# ZNF701, Zinc finger protein 701, Homo sapiens

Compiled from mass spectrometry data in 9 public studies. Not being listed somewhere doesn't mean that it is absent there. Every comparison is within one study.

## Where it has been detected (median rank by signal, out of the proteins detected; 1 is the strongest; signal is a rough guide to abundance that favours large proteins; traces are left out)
epithelial cells; rank 390 of 2900 (1 study)
SEM cells; rank 3100 of 8100 (1 study)
BT-20 cells; rank 4400 of 8100 (1 study)
CD4+ T cells; rank 5300 of 7700 (1 study)
SH-SY5Y cells; rank 6300 of 9400 (1 study)

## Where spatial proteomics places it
nucleus; NCI-H1975 cells

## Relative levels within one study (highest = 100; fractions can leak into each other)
MOLT-14 cells 100, P12-ICHIKAWA cells 77, MOLT-17 cells 77, DND-41 cells 71, down to Jurkat cells 18

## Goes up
100 nM CG-428 (2 h) vs DMSO [human KM-12 colorectal cancer cells]: 1.9-fold (n=3)
IFN-γ (48 h) vs no IFN-γ, both with PTP4A1 siRNA [human NCI-H1944 lung adenocarcinoma cells]: 1.4-fold (n=3)

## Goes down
500 nM decitabine vs untreated [human SKOV3-IP1 ovarian cancer cells]: quantified only in control (n=3)